**Polr2d – RNA polymerase II subunit D, Rattus norvegicus**

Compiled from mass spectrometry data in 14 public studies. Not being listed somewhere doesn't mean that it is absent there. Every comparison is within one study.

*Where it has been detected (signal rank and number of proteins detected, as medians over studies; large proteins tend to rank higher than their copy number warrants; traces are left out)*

- INS-1E cells	#1800 of 10000 (1 study)
- atrial cardiomyocytes	#1800 of 4400 (1 study)
- testis	#2800 of 5600 (1 study)
- oligodendrocyte precursor cells	#2200 of 3400 (1 study)
- liver	#2500 of 4100 (1 study)
- INS-1 cells	#2800 of 4600 (1 study)
- kidney	#3400 of 6500 (2 studies, 3000 to 3800)
- neurointermediate lobe of pituitary	#4200 of 7400 (2 studies, 3300 to 5100)
- heart	#4200 of 6700 (1 study)
- bone marrow mesenchymal stromal cells	#4500 of 7300 (1 study)
- lung	#4700 of 7600 (2 studies, 2400 to 7000)
- hippocampus	#4600 of 7300 (2 studies, 3600 to 5600)

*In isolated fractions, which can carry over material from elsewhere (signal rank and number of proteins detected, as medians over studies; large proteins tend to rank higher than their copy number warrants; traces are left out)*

- INS-1E cells, nucleus	#1300 of 9300 (1 study)
- INS-1E cells, cytoplasm	#1400 of 6800 (1 study)
- INS-1E cells, membranes	#2000 of 9300 (1 study)

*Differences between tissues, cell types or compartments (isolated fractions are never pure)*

- nucleus vs total lysate — Rattus norvegicus INS-1E cells — 2x higher (n=3)